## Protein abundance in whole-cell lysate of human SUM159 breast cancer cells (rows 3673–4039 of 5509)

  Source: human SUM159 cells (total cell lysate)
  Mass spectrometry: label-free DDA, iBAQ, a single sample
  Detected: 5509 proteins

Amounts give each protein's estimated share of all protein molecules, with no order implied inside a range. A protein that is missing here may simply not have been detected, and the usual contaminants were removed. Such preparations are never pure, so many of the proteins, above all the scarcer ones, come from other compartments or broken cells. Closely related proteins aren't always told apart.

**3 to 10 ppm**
gene	name	annotated_in
ABHD16A	Phosphatidylserine lipase ABHD16A	membrane
ACAP2	Arf-GAP with coiled-coil, ANK repeat and PH domain-containing protein 2	cell membrane and endosome membrane
ACOX3	Peroxisomal acyl-coenzyme A oxidase 3	peroxisome
ADA	Adenosine deaminase	cell membrane and cell junction
ADD1	Alpha-adducin	cytoplasm and cytoskeleton
AGL	Glycogen debranching enzyme	cytoplasm
AGO1/AGO3/AGO4	Protein argonaute-1	cytoplasm and p-body
AGPAT2	1-acyl-sn-glycerol-3-phosphate acyltransferase beta	endoplasmic reticulum
AGPAT3	1-acyl-sn-glycerol-3-phosphate acyltransferase gamma	endoplasmic reticulum and nucleus
AHR	Aryl hydrocarbon receptor	cytoplasm and nucleus
AIF1	Allograft inflammatory factor 1	cytoplasm and cytoskeleton
ALAS1	5-aminolevulinate synthase, non-specific, mitochondrial	mitochondrion
ALDH2	Aldehyde dehydrogenase, mitochondrial	mitochondrion
ALKBH3	Alpha-ketoglutarate-dependent dioxygenase alkB homolog 3	nucleus and cytoplasm
AP3S2/ARPIN	AP-3 complex subunit sigma-2	Golgi and cytoplasmic vesicle membrane
APOE	Apolipoprotein E	secreted and extracellular space
APP	Amyloid-beta precursor protein	cell membrane and membrane
APPL1	DCC-interacting protein 13-alpha	early endosome membrane and nucleus
ARFGAP3	ADP-ribosylation factor GTPase-activating protein 3	cytoplasm and Golgi
ARFGEF1	Brefeldin A-inhibited guanine nucleotide-exchange protein 1	cytoplasm and perinuclear region
ARFRP1	ADP-ribosylation factor-related protein 1	Golgi
ARHGAP12	Rho GTPase-activating protein 12	
ARHGAP35	Rho GTPase-activating protein 35	cytoplasm and cytoskeleton
ARHGAP45	Rho GTPase-activating protein 45	cytoplasm and cell projection
ATPAF2	ATP synthase mitochondrial F1 complex assembly factor 2	mitochondrion
B4GALT1	Beta-1,4-galactosyltransferase 1	Golgi and cell membrane
BBX	HMG box transcription factor BBX	nucleus
BCKDHA	2-oxoisovalerate dehydrogenase subunit alpha, mitochondrial	mitochondrion
BCKDK	Branched-chain alpha-ketoacid dehydrogenase kinase	mitochondrion
BCL2L13	Bcl-2-like protein 13	mitochondrion and nucleus
BLTP2	Bridge-like lipid transfer protein family member 2	cell membrane and endoplasmic reticulum
BLTP3A	Bridge-like lipid transfer protein family member 3A	late endosome
BRAT1	Integrator complex assembly factor BRAT1	nucleus and cytoplasm
BST1	ADP-ribosyl cyclase/cyclic ADP-ribose hydrolase 2	cell membrane
BUB1B	Mitotic checkpoint serine/threonine-protein kinase BUB1 beta	cytoplasm and nucleus
C18orf21	UPF0711 protein C18orf21	
C1orf52	UPF0690 protein C1orf52	
CARD19	Caspase recruitment domain-containing protein 19	nucleus and endoplasmic reticulum
CC2D1A	Coiled-coil and C2 domain-containing protein 1A	cytoplasm and nucleus
CC2D1B	Coiled-coil and C2 domain-containing protein 1B	nucleus
CCDC22	Coiled-coil domain-containing protein 22	endosome and cytoplasm
CCDC90B	Coiled-coil domain containing 90B	
CDC42BPB	Serine/threonine-protein kinase MRCK beta	cytoplasm and cell membrane
CDC45	Cell division control protein 45 homolog	nucleus and chromosome
CDCA5	Sororin	nucleus and chromosome
CDH2	Cadherin-2	cell membrane and sarcolemma
CENPB	Major centromere autoantigen B	nucleus and chromosome
CHCHD6	MICOS complex subunit MIC25	mitochondrion
CHD2	Chromodomain-helicase-DNA-binding protein 2	nucleus
CHMP2B	Charged multivesicular body protein 2b	cytoplasm and cytosol
CIP2A	Protein CIP2A	cytoplasm and chromosome
CKAP4	Cytoskeleton-associated protein 4	endoplasmic reticulum and cell membrane
CLASP2	CLIP-associating protein 2	cytoplasm and cytoskeleton
COG1	Conserved oligomeric Golgi complex subunit 1	Golgi
COL17A1	Collagen alpha-1(XVII) chain	cell junction and hemidesmosome
COMMD10	COMM domain-containing protein 10	cytoplasm and nucleus
COMMD5	COMM domain-containing protein 5	cytoplasm and nucleus
CPD	Carboxypeptidase D	cell membrane
CRELD2	Protein disulfide isomerase CRELD2	endoplasmic reticulum
CRYZL1	Quinone oxidoreductase-like protein 1	early endosome
CST3	Cystatin-C	secreted
CUSTOS	Protein CUSTOS	nucleus
DAP	Death-associated protein 1	
DAPK3	Death-associated protein kinase 3	nucleus and pml body
DCAF16	DDB1- and CUL4-associated factor 16	nucleus
DDX49	Probable ATP-dependent RNA helicase DDX49	nucleus and nucleolus
DENND10/DENND10P1	DENN domain-containing protein 10	late endosome
DHRS7	Dehydrogenase/reductase SDR family member 7	endoplasmic reticulum
DHX33	ATP-dependent RNA helicase DHX33	nucleus and nucleolus
DHX57	Putative ATP-dependent RNA helicase DHX57	
DLGAP4	Disks large-associated protein 4	membrane
DNAAF10	Dynein axonemal assembly factor 10	dynein axonemal particle
DNAJB12	DnaJ homolog subfamily B member 12	endoplasmic reticulum and nucleus
DNAJC17	DnaJ homolog subfamily C member 17	cytoplasm and nucleus
DNAJC5	DnaJ homolog subfamily C member 5	cytoplasm and cytosol
DNMBP	Dynamin-binding protein	cytoplasm and Golgi
DOCK10	Dedicator of cytokinesis protein 10	nucleus and cytoplasm
DOCK7	Dedicator of cytokinesis protein 7	cell projection and axon
DPH1	2-(3-amino-3-carboxypropyl)histidine synthase subunit 1	nucleus and cytoplasm
EIF4G3	Eukaryotic translation initiation factor 4 gamma 3	
ELMOD2	ELMO domain-containing protein 2	
EML3	Echinoderm microtubule-associated protein-like 3	cytoplasm and cytoskeleton
EOGT	EGF domain-specific O-linked N-acetylglucosamine transferase	endoplasmic reticulum
EPB41L4B	Band 4.1-like protein 4B	cytoplasm and cell junction
ERAP2	Endoplasmic reticulum aminopeptidase 2	endoplasmic reticulum
ERC2	ERC protein 2	cytoplasm and synapse
ETNK1	Ethanolamine kinase 1	cytoplasm
EVPL/EVPLL	Envoplakin	cell junction and desmosome
EXOC2	Exocyst complex component 2	midbody and midbody ring
EXOC3	Exocyst complex component 3	cytoplasm and perinuclear region
EXOC6	Exocyst complex component 6	cytoplasm and perinuclear region
EXOC8	Exocyst complex component 8	cytoplasm and perinuclear region
F2R	Proteinase-activated receptor 1	cell membrane
F3	Tissue factor	membrane and secreted
FADS1	Acyl-CoA (8-3)-desaturase	endoplasmic reticulum and mitochondrion
FADS3	Fatty acid desaturase 3	endoplasmic reticulum
FAIM	Fas apoptotic inhibitory molecule 1	cytoplasm
FAM111B	Serine protease FAM111B	
FAM114A2	Protein FAM114A2	
FBXL12	F-box/LRR-repeat protein 12	
FCHO2	F-BAR domain only protein 2	membrane and clathrin-coated pit
FDXR	NADPH:adrenodoxin oxidoreductase, mitochondrial	mitochondrion
FGD4	FYVE, RhoGEF and PH domain-containing protein 4	cytoplasm and cytoskeleton
FIBP	Acidic fibroblast growth factor intracellular-binding protein	nucleus and endomembrane system
FKBP7	Peptidyl-prolyl cis-trans isomerase FKBP7	endoplasmic reticulum
FN1	Fibronectin	secreted and extracellular space
FNBP1	Formin-binding protein 1	cytoplasm and cytoskeleton
FNDC3B	Fibronectin type III domain-containing protein 3B	membrane
FUCA2	Plasma alpha-L-fucosidase	secreted
FYTTD1	UAP56-interacting factor	nucleus and nucleoplasm
GAA	Lysosomal alpha-glucosidase	lysosome
GABPB1	GA-binding protein subunit beta-1	nucleus
GALC	Galactocerebrosidase	lysosome
GLUL	Glutamine synthetase	cytoplasm and cytosol
GMEB2	Glucocorticoid modulatory element-binding protein 2	nucleus and cytoplasm
GMNN	Geminin	cytoplasm and nucleus
GNAQ	Guanine nucleotide-binding protein G(q) subunit alpha	cell membrane and Golgi
GOLGA5	Golgin subfamily A member 5	Golgi
GPAA1	GPI-anchor transamidase component GPAA1	endoplasmic reticulum
GRIPAP1	GRIP1-associated protein 1	early endosome membrane and recycling endosome membrane
GTF2E1	General transcription factor IIE subunit 1	nucleus
GTF2E2	Transcription initiation factor IIE subunit beta	nucleus
GTF3C3	General transcription factor 3C polypeptide 3	nucleus
GTPBP10	GTP-binding protein 10	nucleus and nucleolus
HAUS1	HAUS augmin-like complex subunit 1	cytoplasm and cytoskeleton
HAUS6	HAUS augmin-like complex subunit 6	cytoplasm and cytoskeleton
HAUS7	HAUS augmin-like complex subunit 7	cytoplasm and cytoskeleton
HDAC3	Histone deacetylase 3	nucleus and chromosome
HIP1R	Huntingtin-interacting protein 1-related protein	cytoplasm and perinuclear region
HIVEP3	Transcription factor HIVEP3	cytoplasm and nucleus
HLA-B	HLA class I histocompatibility antigen, B alpha chain	cell membrane and endoplasmic reticulum
HLA-C	HLA class I histocompatibility antigen, C alpha chain	cell membrane and endoplasmic reticulum
HSDL1	Inactive hydroxysteroid dehydrogenase-like protein 1	mitochondrion
ICAM1	Intercellular adhesion molecule 1	membrane
IFIT3	Interferon-induced protein with tetratricopeptide repeats 3	cytoplasm and mitochondrion
IFT81	Intraflagellar transport protein 81 homolog	cell projection and cilium
IKBKB	Inhibitor of nuclear factor kappa-B kinase subunit beta	cytoplasm and nucleus
ILRUN	Protein ILRUN	cytoplasm and nucleus
INTS10	Integrator complex subunit 10	nucleus
INTS4	Integrator complex subunit 4	nucleus and cytoplasm
INTS9	Integrator complex subunit 9	nucleus and cytoplasm
IPO8	Importin-8	cytoplasm and nucleus
IQSEC1/IQSEC2	IQ motif and SEC7 domain-containing protein 1	cytoplasm and nucleus
ISCA2	Iron-sulfur cluster assembly 2 homolog, mitochondrial	mitochondrion
ISY1	Pre-mRNA-splicing factor ISY1 homolog	nucleus
ITPR3	Inositol 1,4,5-trisphosphate-gated calcium channel ITPR3	endoplasmic reticulum and cytoplasmic vesicle
KATNA1	Katanin p60 ATPase-containing subunit A1	cytoplasm and midbody
KDM2A	Lysine-specific demethylase 2A	nucleus and nucleoplasm
KIF22	Kinesin-like protein KIF22	nucleus and cytoplasm
KIF3B	Kinesin-like protein KIF3B	cytoplasm and cytoskeleton
KIFC1	Kinesin-like protein KIFC1	nucleus and cytoplasm
KRI1	Protein KRI1 homolog	
KTI12	Protein KTI12 homolog	
L3HYPDH	Trans-3-hydroxy-L-proline dehydratase	
LEMD3	Inner nuclear membrane protein Man1	nucleus
LPIN1	Phosphatidate phosphatase LPIN1	cytoplasm and cytosol
LRBA	Lipopolysaccharide-responsive and beige-like anchor protein	cell membrane and endoplasmic reticulum
LRCH1	Leucine-rich repeat and calponin homology domain-containing protein 1	cytoplasm
MAFG	Transcription factor MafG	nucleus
MAP7D3	MAP7 domain-containing protein 3	cytoplasm and cytoskeleton
MAPKAPK3	MAP kinase-activated protein kinase 3	nucleus and cytoplasm
MDC1	Mediator of DNA damage checkpoint protein 1	nucleus and chromosome
MDN1	Midasin	nucleus and nucleolus
MEF2D	Myocyte-specific enhancer factor 2D	nucleus
METTL14	N(6)-adenosine-methyltransferase non-catalytic subunit METTL14	nucleus
METTL8	tRNA N(3)-cytidine methyltransferase METTL8, mitochondrial	mitochondrion
MIA3	Transport and Golgi organization protein 1 homolog	endoplasmic reticulum
MICAL2	[F-actin]-monooxygenase MICAL2	nucleus and cytoplasm
MICU1	Calcium uptake protein 1, mitochondrial	mitochondrion
MICU2	Calcium uptake protein 2, mitochondrial	mitochondrion
MKLN1	Muskelin	cytoplasm and cytosol
MLH1	DNA mismatch repair protein Mlh1	nucleus and chromosome
MLLT1	Protein ENL	nucleus
MLX	Max-like protein X	cytoplasm and nucleus
MPHOSPH10	U3 small nucleolar ribonucleoprotein protein MPP10	nucleus and nucleolus
MRGBP	MRG/MORF4L-binding protein	nucleus
MRPS18A	Large ribosomal subunit protein mL66	mitochondrion
MTARC2	Mitochondrial amidoxime reducing component 2	mitochondrion and peroxisome
MTIF2	Translation initiation factor IF-2, mitochondrial	mitochondrion
MTM1	Myotubularin	cytoplasm and cell membrane
MTMR6	Phosphatidylinositol-3,5-bisphosphate 3-phosphatase MTMR6	cytoplasm and endoplasmic reticulum
MTRES1	Mitochondrial transcription rescue factor 1	mitochondrion
MXRA7	Matrix-remodeling-associated protein 7	membrane
MYC	Myc proto-oncogene protein	nucleus and nucleoplasm
MYO18A	Unconventional myosin-XVIIIa	Golgi and cytoplasm
MYO1G	Unconventional myosin-Ig	cell membrane and cell projection
NADK	NAD kinase	
NAPRT	Nicotinate phosphoribosyltransferase	cytoplasm and cytosol
NAV1	Neuron navigator 1	cytoplasm and cytoskeleton
NCBP3	Nuclear cap-binding protein subunit 3	nucleus and cytoplasm
NCF2	Neutrophil cytosol factor 2	cytoplasm
NDC1	Nucleoporin NDC1	nucleus and nuclear pore complex
NDUFA7	NADH dehydrogenase [ubiquinone] 1 alpha subcomplex subunit 7	mitochondrion
NELFCD	Negative elongation factor C/D	nucleus
NEU1	Sialidase-1	lysosome and cell membrane
NFATC2IP	NFATC2-interacting protein	nucleus and cytoplasm
NFYA	Nuclear transcription factor Y subunit alpha	nucleus
NIT1	Deaminated glutathione amidase	mitochondrion and cytoplasm
NME7	Nucleoside diphosphate kinase homolog 7	cytoplasm and cytoskeleton
NPAS2/CLOCK	Neuronal PAS domain-containing protein 2	nucleus
NQO2	Ribosyldihydronicotinamide dehydrogenase [quinone]	cytoplasm
NRP1	Neuropilin-1	secreted and mitochondrion
NSUN4	5-cytosine rRNA methyltransferase NSUN4	mitochondrion
NSUN6	tRNA (cytosine(72)-C(5))-methyltransferase NSUN6	cytoplasm
ODR4	Protein odr-4 homolog	membrane
ORC5	Origin recognition complex subunit 5	nucleus and chromosome
PAAF1	Proteasomal ATPase-associated factor 1	
PACS1	Phosphofurin acidic cluster sorting protein 1	Golgi
PARP4	Protein mono-ADP-ribosyltransferase PARP4	cytoplasm and nucleus
PBRM1	Protein polybromo-1	nucleus
PCCA	Propionyl-CoA carboxylase alpha chain, mitochondrial	mitochondrion
PDCL	Phosducin-like protein	cell projection and cilium
PDP1	[Pyruvate dehydrogenase [acetyl-transferring]]-phosphatase 1, mitochondrial	mitochondrion
PDPK1/PDPK2P	3-phosphoinositide-dependent protein kinase 1	cytoplasm and nucleus
PDXP	Chronophin	cytoplasm and cytosol
PEX19/DCAF8	Peroxisomal biogenesis factor 19	cytoplasm and peroxisome
PFKFB4	6-phosphofructo-2-kinase/fructose-2,6-bisphosphatase 4	
PGM2L1	Glucose 1,6-bisphosphate synthase	cytoplasm and cytosol
PIAS1/PIAS2	E3 SUMO-protein ligase PIAS1	nucleus and pml body
PIGK	GPI-anchor transamidase	endoplasmic reticulum
PIGS	GPI-anchor transamidase component PIGS	endoplasmic reticulum
PIK3CB	Phosphatidylinositol 4,5-bisphosphate 3-kinase catalytic subunit beta isoform	cytoplasm and nucleus
PIK3R1	Phosphatidylinositol 3-kinase regulatory subunit alpha	
PIP4K2B	Phosphatidylinositol 5-phosphate 4-kinase type-2 beta	endoplasmic reticulum and cell membrane
PIP5K1A	Phosphatidylinositol 4-phosphate 5-kinase type-1 alpha	cell membrane and cytoplasm
PKMYT1	Membrane-associated tyrosine- and threonine-specific cdc2-inhibitory kinase	endoplasmic reticulum and Golgi
PKP1	Plakophilin-1	cell junction and desmosome
PLA2G15	Lysosomal phospholipase A and acyltransferase	lysosome and secreted
PLBD2	Putative phospholipase B-like 2	lysosome
PLEKHA2	Pleckstrin homology domain-containing family A member 2	cytoplasm and cell membrane
PLEKHO2	Pleckstrin homology domain-containing family O member 2	
PLIN4	Perilipin-4	cell membrane and cytoplasm
PLPP1	Phospholipid phosphatase 1	cell membrane and apical cell membrane
PNKP	Bifunctional polynucleotide phosphatase/kinase	nucleus and chromosome
POGLUT1	Protein O-glucosyltransferase 1	endoplasmic reticulum
POLA1	DNA polymerase alpha catalytic subunit	nucleus and cytoplasm
POLA2	DNA polymerase alpha subunit B	nucleus
POLR3E	DNA-directed RNA polymerase III subunit RPC5	nucleus
POLR3F	DNA-directed RNA polymerase III subunit RPC6	nucleus
POU2F3/POU2F2/POU2F1	POU domain, class 2, transcription factor 3	nucleus
PPCDC	Phosphopantothenoylcysteine decarboxylase	
PPP1R10	Serine/threonine-protein phosphatase 1 regulatory subunit 10	nucleus and chromosome
PPP1R13L	RelA-associated inhibitor	cytoplasm and nucleus
PPP6R1	Serine/threonine-protein phosphatase 6 regulatory subunit 1	cytoplasm
PRC1	Protein regulator of cytokinesis 1	nucleus and cytoplasm
PSTPIP1	Proline-serine-threonine phosphatase-interacting protein 1	cytoplasm and cell membrane
PTCD2	Pentatricopeptide repeat-containing protein 2, mitochondrial	mitochondrion
PTDSS1	Phosphatidylserine synthase 1	endoplasmic reticulum
PTK2	Focal adhesion kinase 1	cell junction and focal adhesion
PTPN12	Tyrosine-protein phosphatase non-receptor type 12	cytoplasm and cell junction
PTRH1	Peptidyl-tRNA hydrolase	
PXK	PX domain-containing protein kinase-like protein	cytoplasm and cell membrane
QPCTL	Glutaminyl-peptide cyclotransferase-like protein	Golgi
QRSL1	Glutamyl-tRNA(Gln) amidotransferase subunit A, mitochondrial	mitochondrion
R3HDM1	R3H domain-containing protein 1	
RAB5B	Ras-related protein Rab-5B	cell membrane and early endosome membrane
RAB8B	Ras-related protein Rab-8B	cell membrane and cytoplasmic vesicle
RABEP2	Rab GTPase-binding effector protein 2	cytoplasm and early endosome
RABGAP1	Rab GTPase-activating protein 1	cytoplasm and cytosol
RABGEF1	Rab5 GDP/GTP exchange factor	cytoplasm and early endosome
RANBP6	Ran-binding protein 6	cytoplasm and nucleus
RBBP9	Serine hydrolase RBBP9	
RBM19	Probable RNA-binding protein 19	nucleus and nucleolus
RBMXL1	RNA binding motif protein, X-linked-like-1	nucleus
RFC1	Replication factor C subunit 1	nucleus
RIMOC1	RAB7A-interacting MON1-CCZ1 complex subunit 1	cytoplasm and cytosol
RMND1	Required for meiotic nuclear division protein 1 homolog	mitochondrion
RNASEH2B	Ribonuclease H2 subunit B	nucleus
RNASEL	2-5A-dependent ribonuclease	cytoplasm and mitochondrion
RNF167	E3 ubiquitin-protein ligase RNF167	lysosome and endosome membrane
RNF181	E3 ubiquitin-protein ligase RNF181	
ROCK1	Rho-associated protein kinase 1	cytoplasm and cytoskeleton
RPUSD2	Pseudouridylate synthase RPUSD2	
RSRC2	Arginine/serine-rich coiled-coil protein 2	
S100A8	Protein S100-A8	secreted and cytoplasm
SARAF	Store-operated calcium entry-associated regulatory factor	endoplasmic reticulum
SCAF1	Splicing factor, arginine/serine-rich 19	nucleus
SCAF11	Protein SCAF11	nucleus
SCAF4	SR-related and CTD-associated factor 4	nucleus
SCRIB	Protein scribble homolog	cell membrane and cell junction
SEPHS2	Selenide, water dikinase 2	
SEPTIN3	Neuronal-specific septin-3	cytoplasm and cytoskeleton
SFSWAP	Splicing factor, suppressor of white-apricot homolog	nucleus
SGPP1	Sphingosine-1-phosphate phosphatase 1	endoplasmic reticulum and cell membrane
SGTB	Small glutamine-rich tetratricopeptide repeat-containing protein beta	
SIRT2	NAD-dependent protein deacetylase sirtuin-2	nucleus and cytoplasm
SLC12A2	Solute carrier family 12 member 2	basolateral cell membrane
SLC12A6	Solute carrier family 12 member 6	cell membrane and basolateral cell membrane
SLC25A17	Peroxisomal membrane protein PMP34	cytoplasm and peroxisome
SLC25A33	Solute carrier family 25 member 33	mitochondrion
SLC27A1	Long-chain fatty acid transport protein 1	cell membrane and endomembrane system
SLC39A10	Zinc transporter ZIP10	cell membrane and apical cell membrane
SLC6A8	Sodium- and chloride-dependent creatine transporter 1	cell membrane and apical cell membrane
SLC9A1	Sodium/hydrogen exchanger 1	cell membrane and basolateral cell membrane
SLITRK5	SLIT and NTRK-like protein 5	membrane
SMARCAD1	SWI/SNF-related matrix-associated actin-dependent regulator of chromatin subfamily A containing DEAD/H box 1	nucleus and chromosome
SMPD4	Sphingomyelin phosphodiesterase 4	endoplasmic reticulum and Golgi
SORBS3	Vinexin	cell junction and cytoplasm
SPNS1	Protein spinster homolog 1	lysosome and mitochondrion
STAM2	Signal transducing adapter molecule 2	cytoplasm and early endosome membrane
STBD1	Starch-binding domain-containing protein 1	preautophagosomal structure membrane and endoplasmic reticulum
STK3	Serine/threonine-protein kinase 3	cytoplasm and nucleus
STK39	STE20/SPS1-related proline-alanine-rich protein kinase	cytoplasm and nucleus
STX3	Syntaxin-3	apical cell membrane and nucleus
STX5	Syntaxin-5	endoplasmic reticulum and Golgi
SUGP2	SURP and G-patch domain-containing protein 2	nucleus
TAF9/TAF9B	Transcription initiation factor TFIID subunit 9	nucleus
TARBP2	RISC-loading complex subunit TARBP2	cytoplasm and perinuclear region
TBC1D13	TBC1 domain family member 13	membrane and cytoplasm
TCAF2	TRPM8 channel-associated factor 2	cell membrane
TCEAL1	Transcription elongation factor A protein-like 1	nucleus
TDP2	Tyrosyl-DNA phosphodiesterase 2	nucleus and pml body
TERF2IP	Telomeric repeat-binding factor 2-interacting protein 1	nucleus and cytoplasm
TEX30	Testis-expressed protein 30	
TGFB1	Transforming growth factor beta-1 proprotein	secreted and extracellular space
THUMPD3	tRNA (guanine(6)-N(2))-methyltransferase THUMP3	cytoplasm
TMEM161A	Transmembrane protein 161A	membrane
TMEM209	Transmembrane protein 209	membrane and nucleus
TMEM223	Transmembrane protein 223	mitochondrion
TMEM30A	Cell cycle control protein 50A	membrane and cell membrane
TNFAIP8	Tumor necrosis factor alpha-induced protein 8	cytoplasm
TOE1	Target of EGR1 protein 1	nucleus and nucleolus
TP53	Cellular tumor antigen p53	cytoplasm and nucleus
TPRG1L	Tumor protein p63-regulated gene 1-like protein	cytoplasmic vesicle and secretory vesicle
TRAF6	TNF receptor-associated factor 6	cytoplasm and cell cortex
TRAPPC12	Trafficking protein particle complex subunit 12	endoplasmic reticulum and nucleus
TRIM16	Tripartite motif-containing protein 16	cytoplasm
TRIM33	E3 ubiquitin-protein ligase TRIM33	nucleus
TRIOBP	TRIO and F-actin-binding protein	nucleus and cytoplasm
TTC38	Tetratricopeptide repeat protein 38	
TTK	Dual specificity protein kinase TTK	
TUBGCP3	Gamma-tubulin complex component 3	cytoplasm and cytoskeleton
TVP23B/TVP23C	Golgi apparatus membrane protein TVP23 homolog B	membrane
TXNDC15/CCDC93	Thioredoxin domain-containing protein 15	cell projection and cilium membrane
TXNRD2	Thioredoxin reductase 2, mitochondrial	mitochondrion
UBE3C	Ubiquitin-protein ligase E3C	
UBR5	E3 ubiquitin-protein ligase UBR5	nucleus and cytoplasm
UCKL1	Uridine-cytidine kinase-like 1	cytoplasm and nucleus
UPF2	Regulator of nonsense transcripts 2	cytoplasm and perinuclear region
USP36	Ubiquitin carboxyl-terminal hydrolase 36	nucleus and nucleolus
USP4	Ubiquitin carboxyl-terminal hydrolase 4	cytoplasm and nucleus
USP8	Ubiquitin carboxyl-terminal hydrolase 8	cytoplasm and nucleus
UTRN	Utrophin	postsynaptic cell membrane and cytoplasm
UXS1	UDP-glucuronic acid decarboxylase 1	Golgi
VKORC1	Vitamin K epoxide reductase complex subunit 1	endoplasmic reticulum
VPS11	Vacuolar protein sorting-associated protein 11 homolog	endosome and late endosome membrane
VPS37B	Vacuolar protein sorting-associated protein 37B	late endosome membrane
VPS52	Vacuolar protein sorting-associated protein 52 homolog	Golgi and endosome membrane
VRK2	Serine/threonine-protein kinase VRK2	cytoplasm and endoplasmic reticulum
VTI1A	Vesicle transport through interaction with t-SNAREs homolog 1A	cytoplasmic vesicle and Golgi
WASH3P/WASH2P	Putative WAS protein family homolog 3	early endosome and early endosome membrane
WASHC2A/WASHC2C	WASH complex subunit 2A	early endosome membrane and cell membrane
WDR54	WD repeat-containing protein 54	vesicle and cytoplasm
WIZ	Protein Wiz	nucleus
WWTR1	WW domain-containing transcription regulator protein 1	nucleus and cytoplasm
XPO4	Exportin-4	cytoplasm and nucleus
YIPF6	Protein YIPF6	Golgi
YLPM1	YLP motif-containing protein 1	nucleus
YTHDF1	YTH domain-containing family protein 1	cytoplasm and p-body
ZC3H7A	Zinc finger CCCH domain-containing protein 7A	nucleus
ZCCHC3	Zinc finger CCHC domain-containing protein 3	cytoplasm
ZCCHC8	Zinc finger CCHC domain-containing protein 8	nucleus and nucleoplasm
ZFPL1	Zinc finger protein-like 1	Golgi
ZNF330	Zinc finger protein 330	nucleus and nucleolus
ZNF346	Zinc finger protein 346	nucleus and nucleolus
ZNF384/ZNF362	Zinc finger protein 384	nucleus
ZNHIT6	Box C/D snoRNA protein 1	